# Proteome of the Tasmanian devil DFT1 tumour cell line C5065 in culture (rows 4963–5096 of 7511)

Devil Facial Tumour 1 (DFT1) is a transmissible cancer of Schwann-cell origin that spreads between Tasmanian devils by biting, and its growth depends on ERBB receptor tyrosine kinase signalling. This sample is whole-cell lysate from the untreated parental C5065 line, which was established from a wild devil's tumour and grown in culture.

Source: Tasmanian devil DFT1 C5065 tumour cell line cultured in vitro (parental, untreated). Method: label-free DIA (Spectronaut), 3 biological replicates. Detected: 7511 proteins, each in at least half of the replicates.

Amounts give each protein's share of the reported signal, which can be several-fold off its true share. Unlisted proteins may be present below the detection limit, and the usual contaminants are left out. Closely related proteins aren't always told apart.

Rank,Gene name,Accession,Protein,Share (ppm),Seen in
4963,ZFTRAF1,A0A7N4NM82,Zinc finger TRAF-type containing 1,11,3/3
4964,NFATC1,G3W583,Nuclear factor of activated T cells 1,11,3/3
4965,OTUD4,G3W5P9,ubiquitinyl hydrolase 1,11,3/3
4966,IFT74,A0A7N4P3T3,Intraflagellar transport 74,11,3/3
4967,ZNF48,A0A7N4PP99,C2H2-type domain-containing protein,11,3/3
4968,INTS14,A0A7N4V1W1,Integrator complex subunit 14,11,3/3
4969,CTIF,A0A7N4V4G6,Cap binding complex dependent translation initiation factor,11,3/3
4970,SLC4A8,G3W0B1,Anion exchange protein,11,3/3
4971,LOC100928248,A0A7N4V3S3,Anticodon-binding domain-containing protein,11,3/3
4972,NDUFAF6,G3VKS3,NADH:ubiquinone oxidoreductase complex assembly factor 6,11,3/3
4973,HEMK1,G3X3V9,HemK methyltransferase family member 1,11,3/3
4974,ENTPD5,A0A7N4PCN9,Ectonucleoside triphosphate diphosphohydrolase 5 (inactive),11,3/3
4975,FUT11,G3VYL8,"Alpha-(1,3)-fucosyltransferase",11,3/3
4976,USP38,G3WC45,Ubiquitin specific peptidase 38,11,3/3
4977,ABL1,A0A7N4PXL7,Tyrosine-protein kinase,11,3/3
4978,AGFG2,A0A7N4NJ45,ArfGAP with FG repeats 2,11,3/3
4979,PRKD3,G3W6V1,Serine/threonine-protein kinase,11,3/3
4980,EIF4E3,A0A7N4P6K5,Eukaryotic translation initiation factor 4E family member 3,11,3/3
4981,SLC7A5,G3VP45,Solute carrier family 7 member 5,11,3/3
4982,NBEA,A0A7N4V4F4,Neurobeachin,11,3/3
4983,DCUN1D1,A0A7N4PY09,DCN1-like protein,11,3/3
4984,MRPL48,G3WMB1,Mitochondrial ribosomal protein L48,11,3/3
4985,CRTC1,G3W5A3,CREB regulated transcription coactivator 1,11,3/3
4986,GNG5,A0A7N4P7V0,Guanine nucleotide-binding protein subunit gamma,11,3/3
4987,RNF31,G3VEA8,RBR-type E3 ubiquitin transferase,11,3/3
4988,MED6,G3X381,Mediator of RNA polymerase II transcription subunit 6,11,3/3
4989,GRK6,A0A7N4Q0E1,G protein-coupled receptor kinase 6,11,3/3
4990,ABITRAM,A0A7N4PCE2,Protein Abitram,11,3/3
4991,LDLR,G3W664,Low density lipoprotein receptor,11,3/3
4992,FGD6,A0A7N4PLR4,"FYVE, RhoGEF and PH domain containing 6",11,3/3
4993,HERC2,A0A7N4NUI1,HECT-type E3 ubiquitin transferase,11,3/3
4994,SPC24,A0A7N4PGR6,Kinetochore protein Spc24,11,2/3
4995,LOC111719935,G3WSX3,Coiled-coil domain-containing protein,11,3/3
4996,CYP20A1,A0A7N4V0W7,Cytochrome P450 family 20 subfamily A member 1,11,3/3
4997,ZC3H18,G3VM42,C3H1-type domain-containing protein,11,3/3
4998,DYRK1A,A0A7N4Q1N1,dual-specificity kinase,11,3/3
4999,CUL1,G3WZI9,Cullin 1,11,3/3
5000,CHL1,G3W8N8,Cell adhesion molecule L1 like,11,3/3
5001,BAZ1A,A0A7N4PT38,Bromodomain adjacent to zinc finger domain 1A,11,3/3
5002,CEP43,G3WEH2,Centrosomal protein 43,11,3/3
5003,MDP1,A0A7N4V2W1,Magnesium dependent phosphatase 1,11,3/3
5004,B4GALT7,G3WS80,"Beta-1,4-galactosyltransferase",11,3/3
5005,PRELID2,A0A7N4NVP1,PRELI domain containing 2,11,3/3
5006,WDR45B,A0A7N4NFZ1,WD repeat domain 45B,11,3/3
5007,ROR2,A0A7N4P3Q4,Receptor tyrosine kinase like orphan receptor 2,11,3/3
5008,PIP5K1C,A0A7N4PTI2,Phosphatidylinositol-4-phosphate 5-kinase type 1 gamma,11,3/3
5009,KTI12,A0A7N4V140,KTI12 chromatin associated homolog,11,3/3
5010,PIK3R1,G3W1N3,Phosphatidylinositol 3-kinase regulatory subunit alpha,11,3/3
5011,LOC100920800,G3W6C5,Protein HIRA,11,3/3
5012,PIK3CA,G3WV63,"phosphatidylinositol-4,5-bisphosphate 3-kinase",11,3/3
5013,ZMYND8,G3WW66,Zinc finger MYND-type containing 8,11,3/3
5014,ERLIN1,A0A7N4NQH0,Erlin,11,3/3
5015,ANKRD46,A0A7N4NVM5,Ankyrin repeat domain 46,11,3/3
5016,A0A7N4NUI8,A0A7N4NUI8,ENT domain-containing protein,11,3/3
5017,CRCP,A0A7N4NTI6,DNA-directed RNA polymerase III subunit RPC9,11,3/3
5018,G3VL00,G3VL00,SH2 domain-containing protein,11,3/3
5019,PPIL2,G3VXN9,PPIase cyclophilin-type domain-containing protein,11,3/3
5020,NEFL,A0A7N4NXA1,IF rod domain-containing protein,11,3/3
5021,FUNDC1,A0A7N4NVT9,FUN14 domain containing 1,11,3/3
5022,RAD17,G3WR75,RAD17 checkpoint clamp loader component,11,3/3
5023,BRD2,G3VDN3,Bromodomain containing 2,11,3/3
5024,PHF3,G3WD86,PHD finger protein 3,11,3/3
5025,OXCT1,A0A7N4PRK5,Succinyl-CoA:3-ketoacid-coenzyme A transferase,11,3/3
5026,EEPD1,A0A7N4PQP7,Endonuclease/exonuclease/phosphatase family domain-containing protein 1,11,2/3
5027,SPAG1,G3VWD2,Sperm associated antigen 1,11,3/3
5028,MICALL2,G3W705,MICAL like 2,11,3/3
5029,ADCK1,G3WY87,AarF domain containing kinase 1,11,3/3
5030,LYST,G3WJ47,Lysosomal trafficking regulator,11,3/3
5031,GTF3C1,G3VXF5,General transcription factor IIIC subunit 1,11,3/3
5032,TAPT1,A0A7N4PDA6,Transmembrane anterior posterior transformation 1,11,3/3
5033,MARK2,A0A7N4PNF7,Microtubule affinity regulating kinase 2,11,3/3
5034,AGO3,A0A7N4UX92,Protein argonaute-3,11,3/3
5035,DNMT3A,G3VZR3,DNA (cytosine-5-)-methyltransferase,11,3/3
5036,SFT2D1,A0A7N4PDN2,Vesicle transport protein,11,3/3
5037,PARVG,A0A7N4V460,Parvin gamma,11,3/3
5038,DSP,A0A7N4PNQ9,Desmoplakin,11,3/3
5039,INTS9,A0A7N4P2I3,Integrator complex subunit 9,11,3/3
5040,LOC100924962,G3WMK6,Thioredoxin domain-containing protein,11,3/3
5041,FOXD3,A0A7N4PWL1,Forkhead box protein D3,11,3/3
5042,ARAP3,A0A7N4V1X3,"ArfGAP with RhoGAP domain, ankyrin repeat and PH domain 3",11,3/3
5043,RPUSD3,G3WS98,RNA pseudouridine synthase D3,11,3/3
5044,GLB1,G3VDU9,Beta-galactosidase,11,3/3
5045,MAFK,A0A7N4NKP9,MAF bZIP transcription factor K,11,3/3
5046,GAN,G3W2J2,Gigaxonin,11,3/3
5047,ADGRE5,A0A7N4V0I4,Adhesion G protein-coupled receptor E5,11,2/3
5048,ORC2,G3WHS3,Origin recognition complex subunit 2,11,3/3
5049,KCTD1,A0A7N4PQ51,Potassium channel tetramerization domain containing 1,11,3/3
5050,CDC27,A0A7N4PJV6,Cell division cycle 27,11,3/3
5051,ABI3,A0A7N4V4C5,ABI family member 3,11,3/3
5052,SLC2A13,A0A7N4NVQ9,Major facilitator superfamily (MFS) profile domain-containing protein,11,3/3
5053,LPIN1,G3VDD3,phosphatidate phosphatase,11,3/3
5054,CCDC88A,A0A7N4NJ30,Coiled-coil domain containing 88A,11,3/3
5055,MMP15,G3VWN5,Matrix metallopeptidase 15,11,3/3
5056,LOC116422890,A0A7N4NML3,Protein phosphatase 1 regulatory subunit 37,11,3/3
5057,TCF7L2,A0A7N4NG60,Transcription factor 7 like 2,11,3/3
5058,PPP4R4,G3W837,Protein phosphatase 4 regulatory subunit 4,11,3/3
5059,ACAD8,A0A7N4P8D7,Acyl-CoA dehydrogenase family member 8,11,3/3
5060,MAVS,G3WKW0,Caspase recruitment domain-containing protein,11,3/3
5061,CPNE2,G3WLA0,Copine 2,11,3/3
5062,USP30,A0A7N4V5U8,Ubiquitin carboxyl-terminal hydrolase,11,3/3
5063,COG3,G3VRJ2,Conserved oligomeric Golgi complex subunit 3,11,3/3
5064,PPP1R11,A0A7N4PZ39,E3 ubiquitin-protein ligase PPP1R11,11,3/3
5065,PHKB,A0A7N4NSM7,Phosphorylase b kinase regulatory subunit,11,3/3
5066,ANKRD54,A0A7N4PMF7,Ankyrin repeat domain 54,11,3/3
5067,MTMR6,A0A7N4NMU5,phosphatidylinositol-3-phosphatase,11,3/3
5068,ITSN2,G3VAI5,Intersectin 2,11,3/3
5069,SLC44A1,A0A7N4P866,Choline transporter-like protein,11,3/3
5070,CEP164,A0A7N4PT46,WW domain-containing protein,11,3/3
5071,C10orf88,A0A7N4PL06,Chromosome 10 open reading frame 88,11,3/3
5072,UTP11,A0A7N4NK47,U3 small nucleolar RNA-associated protein 11,11,3/3
5073,STYX,A0A7N4PUW8,Serine/threonine/tyrosine interacting protein,11,3/3
5074,VAMP4,A0A7N4PAX3,V-SNARE coiled-coil homology domain-containing protein,11,3/3
5075,DHX37,G3VBB8,Activating signal cointegrator 1 complex subunit 3,11,3/3
5076,KDELR3,A0A7N4PYA6,ER lumen protein-retaining receptor,11,3/3
5077,FHIP1B,G3VHE2,FHF complex subunit HOOK interacting protein 1B,11,3/3
5078,WDR83,G3WTL7,WD repeat domain 83,11,3/3
5079,IGLON5,A0A7N4PH77,IgLON family member 5,11,3/3
5080,SLU7,G3W7P3,Pre-mRNA-splicing factor SLU7,11,3/3
5081,ISG20L2,G3WTM8,Exonuclease domain-containing protein,11,3/3
5082,TSC1,G3VS55,TSC complex subunit 1,11,3/3
5083,MED29,A0A7N4UXS2,Mediator of RNA polymerase II transcription subunit 29,11,3/3
5084,MBTPS2,G3WF73,Membrane-bound transcription factor site-2 protease,11,3/3
5085,GINS3,A0A7N4P7I8,DNA replication complex GINS protein PSF3,11,3/3
5086,SQLE,A0A7N4UXY1,Squalene monooxygenase,11,3/3
5087,NDFIP1,A0A7N4NYB8,Nedd4 family interacting protein 1,11,3/3
5088,MAPKAPK3,G5EA63,non-specific serine/threonine protein kinase,11,3/3
5089,BRD1,G3WWF4,Bromodomain containing 1,11,3/3
5090,FBXL18,A0A7N4PZY3,F-box and leucine rich repeat protein 18,11,3/3
5091,MRRF,A0A7N4PBL2,Mitochondrial ribosome recycling factor,11,3/3
5092,CEP112,A0A7N4NHR7,Centrosomal protein 112,11,3/3
5093,GEMIN2,A0A7N4PWW0,Gem-associated protein 2,11,3/3
5094,PNP,A0A7N4V625,Purine nucleoside phosphorylase,11,3/3
5095,MAPKAPK2,G3X0D0,non-specific serine/threonine protein kinase,11,3/3
5096,CEP250,A0A7N4NXD5,Centrosome-associated protein CEP250,11,3/3